pnp Polyribonucleotide nucleotidyltransferase in Bacillus subtilis [P50849]

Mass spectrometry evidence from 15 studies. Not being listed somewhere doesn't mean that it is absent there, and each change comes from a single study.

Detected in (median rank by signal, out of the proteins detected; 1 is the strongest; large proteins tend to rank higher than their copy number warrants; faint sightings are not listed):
• spores and germinating cells | rank 17 of 1500 (1 study)
• spores | rank 31 of 1500 (2 studies, 12 to 50)
• pellicle biofilm | rank 94 of 2500 (1 study)
• cultured cells | rank 84 of 1600 (9 studies, middle half 80 to 130)

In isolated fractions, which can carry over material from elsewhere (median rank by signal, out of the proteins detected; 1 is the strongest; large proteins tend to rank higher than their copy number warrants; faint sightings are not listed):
• cultured cells, soluble fraction | rank 110 of 1700 (1 study)
• cultured cells, cytosol | rank 120 of 930 (2 studies, 100 to 130)

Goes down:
• 60 min at 54 °C vs before heat shock, ymcA deletion, in Bacillus subtilis cultures grown in LB medium at 37 °C: 1.5-fold (n=3)